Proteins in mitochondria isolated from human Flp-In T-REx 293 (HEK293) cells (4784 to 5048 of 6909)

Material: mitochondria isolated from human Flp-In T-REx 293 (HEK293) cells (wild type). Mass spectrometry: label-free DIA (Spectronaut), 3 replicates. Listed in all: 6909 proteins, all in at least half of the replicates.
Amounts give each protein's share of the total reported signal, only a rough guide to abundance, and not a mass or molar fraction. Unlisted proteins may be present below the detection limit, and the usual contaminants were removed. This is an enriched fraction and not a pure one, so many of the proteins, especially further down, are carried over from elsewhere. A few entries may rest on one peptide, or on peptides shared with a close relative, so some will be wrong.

4784. MAEA — 19 ppm, known location: cytoplasm and nucleus
4785. PYGB — 19 ppm
4786. RAD51C — 19 ppm, known location: nucleus and cytoplasm
4787. PNKP — 19 ppm, known location: nucleus and chromosome
4788. ARHGAP1 — 19 ppm, known location: cytoplasm
4789. SLAIN1 — 19 ppm, known location: cytoplasm and cytoskeleton
4790. AP3M2 — 19 ppm, known location: Golgi and cytoplasmic vesicle membrane
4791. EXOSC3 — 19 ppm, known location: cytoplasm and nucleus
4792. AK6 — 19 ppm, known location: cytoplasm and nucleus
4793. ENTPD6 — 19 ppm, known location: Golgi and secreted
4794. TANC1 — 19 ppm, known location: postsynaptic density
4795. CCDC85B — 19 ppm, known location: nucleus and cytoplasm
4796. PIP4P2 — 19 ppm, known location: late endosome membrane and lysosome
4797. GCNT1 — 19 ppm, known location: Golgi
4798. GRID1 — 19 ppm, known location: postsynaptic cell membrane
4799. CENPF — 19 ppm, known location: cytoplasm and perinuclear region
4800. PDXDC1 — 19 ppm
4801. PLEKHA3 — 19 ppm, known location: Golgi
4802. SMARCA1 — 19 ppm, known location: nucleus and chromosome
4803. ABCF3 — 19 ppm
4804. DECR2 — 19 ppm, known location: peroxisome
4805. ZC3H7B — 19 ppm, known location: nucleus
4806. SEZ6L2 — 19 ppm, known location: cell membrane and endoplasmic reticulum
4807. ELP1 — 19 ppm, known location: cytoplasm and nucleus
4808. XPO5 — 19 ppm, known location: nucleus and cytoplasm
4809. SFSWAP — 19 ppm, known location: nucleus
4810. CEBPZOS — 19 ppm, seen in 2 of 3, known location: mitochondrion
4811. CLCN3 — 19 ppm, known location: early endosome membrane and late endosome membrane
4812. WDHD1 — 19 ppm, known location: nucleus and nucleoplasm
4813. IPO9 — 19 ppm, known location: cytoplasm and nucleus
4814. SOWAHC — 19 ppm
4815. DENND11 — 19 ppm
4816. DIAPH2 — 19 ppm, known location: cytoplasm and cytosol
4817. SPDL1 — 19 ppm, known location: cytoplasm and cytoskeleton
4818. RNF130 — 19 ppm, known location: membrane and cytoplasm
4819. VPS35L — 19 ppm, known location: membrane and endosome
4820. NLGN2 — 19 ppm, known location: cell membrane and postsynaptic cell membrane
4821. CDC20 — 19 ppm, known location: cytoplasm and cytoskeleton
4822. IRF3 — 19 ppm, known location: cytoplasm and nucleus
4823. ADIPOR1 — 19 ppm, known location: cell membrane
4824. KIAA0040 — 19 ppm, known location: membrane
4825. EXOSC10 — 19 ppm, known location: cytoplasm and nucleus
4826. UTP11 — 19 ppm, seen in 2 of 3, known location: nucleus and nucleolus
4827. AGO1 — 19 ppm, known location: cytoplasm and p-body
4828. IKBKG — 19 ppm, known location: cytoplasm and nucleus
4829. CHST11 — 19 ppm, known location: Golgi
4830. LTN1 — 19 ppm, known location: cytoplasm and cytosol
4831. ARPIN — 19 ppm, known location: cell projection and lamellipodium
4832. ACSS3 — 19 ppm, known location: mitochondrion
4833. WNT5A — 19 ppm, known location: secreted and extracellular space
4834. PRR12 — 19 ppm, known location: nucleus and postsynaptic density
4835. PSME2 — 19 ppm
4836. WWP2 — 19 ppm, known location: nucleus
4837. CHMP3 — 19 ppm, seen in 2 of 3, known location: cytoplasm and cytosol
4838. CCDC77 — 19 ppm
4839. UNK — 19 ppm, known location: cytoplasm
4840. AIG1 — 19 ppm, known location: cell membrane
4841. XPOT — 19 ppm, known location: nucleus and cytoplasm
4842. NAGPA — 19 ppm, known location: Golgi
4843. INCENP — 19 ppm, known location: nucleus and chromosome
4844. RAB3GAP2 — 19 ppm, known location: cytoplasm and endoplasmic reticulum
4845. SNX14 — 19 ppm, known location: lysosome and late endosome membrane
4846. GMEB2 — 19 ppm, known location: nucleus and cytoplasm
4847. CARMIL2 — 19 ppm, known location: cytoplasm and cytoskeleton
4848. NEURL4 — 19 ppm, known location: cytoplasm and cytoskeleton
4849. PEX2 — 19 ppm, known location: peroxisome
4850. GPR137B — 19 ppm, known location: lysosome
4851. GLS2 — 19 ppm, known location: mitochondrion
4852. SUN2 — 19 ppm, known location: nucleus and endosome membrane
4853. CEP350 — 19 ppm, known location: cytoplasm and cytoskeleton
4854. TACC1 — 19 ppm, known location: cytoplasm and nucleus
4855. PTMA — 19 ppm, known location: nucleus
4856. LAMA1 — 19 ppm, known location: secreted and extracellular space
4857. LIMD1 — 19 ppm, known location: cytoplasm and nucleus
4858. WIZ — 19 ppm, known location: nucleus
4859. RIPK2 — 19 ppm, known location: cytoplasm and cell membrane
4860. SLC47A1 — 19 ppm, known location: cell membrane and apical cell membrane
4861. LYSMD3 — 19 ppm, known location: cell membrane and Golgi
4862. USP30 — 19 ppm, known location: mitochondrion
4863. RTCA — 19 ppm, known location: nucleus and nucleoplasm
4864. SPPL2B — 19 ppm, known location: cell membrane and Golgi
4865. SLC41A1 — 19 ppm, known location: cell membrane and basolateral cell membrane
4866. ARL6 — 19 ppm, known location: cell projection and cilium membrane
4867. MEPCE — 19 ppm, known location: nucleus
4868. HS1BP3 — 19 ppm
4869. CHMP4A — 19 ppm, known location: cytoplasmic vesicle membrane and late endosome membrane
4870. GCA — 19 ppm, known location: cytoplasm and cytoplasmic granule membrane
4871. ACSM3 — 19 ppm, known location: mitochondrion
4872. PPHLN1 — 19 ppm, known location: nucleus and cytoplasm
4873. SUCO — 19 ppm, known location: rough endoplasmic reticulum membrane
4874. TARBP2 — 19 ppm, known location: cytoplasm and perinuclear region
4875. IFT27 — 19 ppm, known location: cell projection and cilium
4876. TK2 — 19 ppm, known location: mitochondrion
4877. ADAM22 — 19 ppm, known location: cell membrane and cell projection
4878. DDHD1 — 19 ppm, known location: cytoplasm
4879. IL1RAP — 19 ppm, known location: cell membrane and secreted
4880. METTL2B — 19 ppm, known location: cytoplasm
4881. OSBPL3 — 19 ppm, known location: endoplasmic reticulum and cytoplasm
4882. CHAMP1 — 19 ppm, known location: nucleus and chromosome
4883. MPZL2 — 19 ppm, known location: membrane
4884. TMEM186 — 18 ppm, known location: mitochondrion
4885. DNAJC13 — 18 ppm, known location: early endosome and early endosome membrane
4886. AFG1L — 18 ppm, known location: mitochondrion
4887. DHX8 — 18 ppm, known location: nucleus
4888. YEATS4 — 18 ppm, known location: nucleus
4889. NDFIP2 — 18 ppm, known location: endosome membrane and Golgi
4890. BUB1B — 18 ppm, known location: cytoplasm and nucleus
4891. LIG1 — 18 ppm, known location: nucleus
4892. VTA1 — 18 ppm, known location: cytoplasm and endosome membrane
4893. PHKG2 — 18 ppm
4894. GTF3C4 — 18 ppm, known location: nucleus
4895. SASS6 — 18 ppm, known location: cytoplasm and cytoskeleton
4896. PWP1 — 18 ppm, known location: nucleus and nucleolus
4897. MAN1C1 — 18 ppm, known location: Golgi
4898. LINGO1 — 18 ppm, known location: cell membrane
4899. SAE1 — 18 ppm, known location: nucleus
4900. PEX5 — 18 ppm, known location: cytoplasm and cytosol
4901. STBD1 — 18 ppm, known location: preautophagosomal structure membrane and endoplasmic reticulum
4902. KLHL15 — 18 ppm, known location: nucleus
4903. EFL1 — 18 ppm
4904. ARID1A — 18 ppm, known location: nucleus
4905. XAB2 — 18 ppm, known location: nucleus
4906. VPS26C — 18 ppm, known location: endosome
4907. HK2 — 18 ppm, known location: mitochondrion and cytoplasm
4908. MTREX — 18 ppm, known location: nucleus and nucleoplasm
4909. NELFE — 18 ppm, known location: nucleus and chromosome
4910. TBC1D23 — 18 ppm, known location: Golgi and cytoplasmic vesicle
4911. POLR3E — 18 ppm, known location: nucleus
4912. POP1 — 18 ppm, known location: nucleus and nucleolus
4913. NCAPG2 — 18 ppm, known location: nucleus
4914. LZIC — 18 ppm
4915. FNBP1L — 18 ppm, known location: cytoplasm and cytoskeleton
4916. NMES1 — 18 ppm, known location: nucleus
4917. PRKCB — 18 ppm, known location: cytoplasm and nucleus
4918. RBM28 — 18 ppm, known location: nucleus and nucleolus
4919. HLA-DRB1 — 18 ppm, known location: cell membrane and endoplasmic reticulum
4920. NUP50 — 18 ppm, known location: nucleus and nuclear pore complex
4921. SMG9 — 18 ppm
4922. CAPN7 — 18 ppm, known location: nucleus
4923. TBCD — 18 ppm, known location: cell junction and tight junction
4924. CSPG4 — 18 ppm, known location: cell membrane and apical cell membrane
4925. ARHGEF12 — 18 ppm, known location: cytoplasm and membrane
4926. FNDC3B — 18 ppm, known location: membrane
4927. CASKIN2 — 18 ppm, known location: cytoplasm
4928. TMEM62 — 18 ppm, known location: membrane
4929. NCBP1 — 18 ppm, known location: nucleus and cytoplasm
4930. SARAF — 18 ppm, known location: endoplasmic reticulum
4931. ADGRG2 — 18 ppm, known location: apical cell membrane
4932. KLF16 — 18 ppm, known location: nucleus
4933. LMF1 — 18 ppm, known location: endoplasmic reticulum
4934. PTPN14 — 18 ppm, known location: cytoplasm and cytoskeleton
4935. BMPR1A — 18 ppm, known location: cell membrane and cell surface
4936. LRP5 — 18 ppm, known location: membrane and endoplasmic reticulum
4937. WDR43 — 18 ppm, known location: nucleus and nucleolus
4938. MIB1 — 18 ppm, known location: cytoplasm and cytoskeleton
4939. LRP1 — 18 ppm, known location: cell membrane and membrane
4940. BLM — 18 ppm, known location: nucleus
4941. PAGR1 — 18 ppm, known location: nucleus
4942. NSA2 — 18 ppm, known location: nucleus and nucleolus
4943. NLE1 — 18 ppm, known location: nucleus and nucleolus
4944. COPG1 — 18 ppm, known location: cytoplasm and Golgi
4945. CAMSAP3 — 18 ppm, known location: cytoplasm and cytoskeleton
4946. DACH1 — 18 ppm, known location: nucleus
4947. PPP2R5A — 18 ppm, known location: cytoplasm and nucleus
4948. CA5B — 18 ppm, known location: mitochondrion
4949. RAD18 — 18 ppm, known location: nucleus and cytoplasm
4950. DCBLD2 — 18 ppm, known location: membrane
4951. CHST7 — 18 ppm, known location: Golgi
4952. MED27 — 18 ppm, known location: nucleus
4953. CCDC85C — 18 ppm, known location: cell junction and tight junction
4954. TGFBR1 — 18 ppm, known location: cell membrane and cell junction
4955. FZD8 — 18 ppm, known location: membrane and Golgi
4956. VANGL2 — 18 ppm, known location: cell membrane
4957. SNX25 — 18 ppm, known location: endosome membrane
4958. SLC7A6 — 18 ppm, known location: cell membrane
4959. RIOX2 — 18 ppm, known location: nucleus and nucleolus
4960. CRACD — 18 ppm, known location: cytoplasm and cytosol
4961. TRMT1 — 18 ppm, known location: mitochondrion and nucleus
4962. WASF3 — 18 ppm, known location: cytoplasm and cytoskeleton
4963. ARHGEF6 — 18 ppm, known location: cell projection and lamellipodium
4964. POLD2 — 18 ppm, known location: nucleus
4965. RSL24D1 — 18 ppm, known location: nucleus and nucleolus
4966. NDST1 — 18 ppm, known location: Golgi
4967. ERCC1 — 18 ppm, known location: nucleus and cytoplasm
4968. AAK1 — 18 ppm, known location: cell membrane and membrane
4969. FBXW11 — 18 ppm, known location: cytoplasm and nucleus
4970. TRIP12 — 18 ppm, known location: nucleus and nucleoplasm
4971. DMAP1 — 18 ppm, known location: nucleus and cytoplasm
4972. AIRIM — 18 ppm, known location: nucleus and cytoplasm
4973. SUGP1 — 18 ppm, known location: nucleus
4974. UTP4 — 18 ppm, known location: nucleus and nucleolus
4975. MED14 — 18 ppm, seen in 2 of 3, known location: nucleus
4976. LRRFIP1 — 18 ppm, known location: nucleus and cytoplasm
4977. JCAD — 18 ppm, known location: cell junction and adherens junction
4978. POLR3B — 18 ppm, known location: nucleus and cytoplasm
4979. TSTD1 — 18 ppm, known location: cytoplasm and perinuclear region
4980. RPS6KB1 — 17 ppm, known location: synapse and synaptosome
4981. RAB43 — 17 ppm, known location: cytoplasmic vesicle and phagosome
4982. STAM2 — 17 ppm, known location: cytoplasm and early endosome membrane
4983. BICD1 — 17 ppm, known location: Golgi
4984. RABIF — 17 ppm
4985. MPHOSPH10 — 17 ppm, known location: nucleus and nucleolus
4986. ATP7B — 17 ppm, known location: Golgi and late endosome
4987. FRMD5 — 17 ppm, known location: membrane and cell junction
4988. PXYLP1 — 17 ppm, known location: Golgi
4989. SMC6 — 17 ppm, known location: nucleus and chromosome
4990. PRUNE1 — 17 ppm, known location: cytoplasm and nucleus
4991. DNAJC6 — 17 ppm, known location: cytoplasmic vesicle and clathrin-coated vesicle
4992. CCPG1 — 17 ppm, known location: cytoplasmic granule membrane
4993. ANAPC7 — 17 ppm, known location: cytoplasm and cytoskeleton
4994. LAS1L — 17 ppm, known location: nucleus and nucleolus
4995. DDX52 — 17 ppm, known location: nucleus and nucleolus
4996. ZDHHC21 — 17 ppm, known location: Golgi and cell membrane
4997. TAX1BP1 — 17 ppm, known location: cytoplasm and mitochondrion
4998. AAMP — 17 ppm, known location: cell membrane and cytoplasm
4999. GTPBP2 — 17 ppm
5000. TBC1D30 — 17 ppm, known location: cell membrane
5001. CLSTN3 — 17 ppm, known location: postsynaptic cell membrane and endoplasmic reticulum
5002. ALKBH1 — 17 ppm, known location: nucleus and mitochondrion
5003. POLR3D — 17 ppm, known location: nucleus
5004. MOSPD3 — 17 ppm, known location: membrane
5005. HLTF — 17 ppm, known location: cytoplasm and nucleus
5006. MLKL — 17 ppm, known location: cytoplasm and cell membrane
5007. PTPRU — 17 ppm, known location: cell junction and cell membrane
5008. DYRK1A — 17 ppm, known location: nucleus
5009. AIFM2 — 17 ppm, known location: lipid droplet and cell membrane
5010. RPRD2 — 17 ppm
5011. WDR20 — 17 ppm, known location: cytoplasm and nucleus
5012. TEX2 — 17 ppm, known location: endoplasmic reticulum and nucleus
5013. DPH2 — 17 ppm
5014. ORC3 — 17 ppm, known location: nucleus and chromosome
5015. PIGQ — 17 ppm, known location: membrane
5016. GID8 — 17 ppm, known location: cytoplasm and nucleus
5017. PLCG1 — 17 ppm, known location: cell projection and lamellipodium
5018. ARL2BP — 17 ppm, known location: cytoplasm and mitochondrion
5019. SEMA6A — 17 ppm, known location: cell membrane
5020. CUL7 — 17 ppm, known location: cytoplasm and cytoskeleton
5021. ADCK2 — 17 ppm, known location: mitochondrion and membrane
5022. NAT8L — 17 ppm, known location: cytoplasm and microsome membrane
5023. ASCC3 — 17 ppm, known location: nucleus and cytoplasm
5024. AKAP5 — 17 ppm, known location: postsynaptic recycling endosome membrane and cell projection
5025. RABGAP1L — 17 ppm, known location: cytoplasmic vesicle and early endosome
5026. TRIP10 — 17 ppm, known location: cytoplasm and cytoskeleton
5027. GTF3C1 — 17 ppm, known location: nucleus
5028. VLDLR — 17 ppm, known location: cell membrane and membrane
5029. BRD4 — 17 ppm, known location: nucleus and chromosome
5030. C6orf89 — 17 ppm, known location: Golgi and midbody
5031. RAC2 — 17 ppm, known location: cytoplasm
5032. VIRMA — 17 ppm, known location: nucleus and nucleoplasm
5033. BCAR1 — 17 ppm, known location: cell junction and focal adhesion
5034. UTP15 — 17 ppm, known location: nucleus and nucleolus
5035. STAG2 — 17 ppm, known location: nucleus and chromosome
5036. GRAMD4 — 17 ppm, known location: mitochondrion and endoplasmic reticulum
5037. SLAIN2 — 17 ppm, known location: cytoplasm and cytoskeleton
5038. TYW1 — 17 ppm
5039. EDIL3 — 17 ppm, known location: secreted
5040. MIGA2 — 17 ppm, known location: mitochondrion
5041. GBA2 — 17 ppm, known location: endoplasmic reticulum and Golgi
5042. KIAA1671 — 17 ppm
5043. SART3 — 17 ppm, known location: nucleus and nucleoplasm
5044. ACBD7 — 17 ppm
5045. CHST3 — 17 ppm, known location: Golgi
5046. ATP8A1 — 17 ppm, known location: cytoplasmic vesicle and secretory vesicle
5047. SERPINE2 — 17 ppm, known location: secreted and extracellular space
5048. PXMP4 — 17 ppm, known location: peroxisome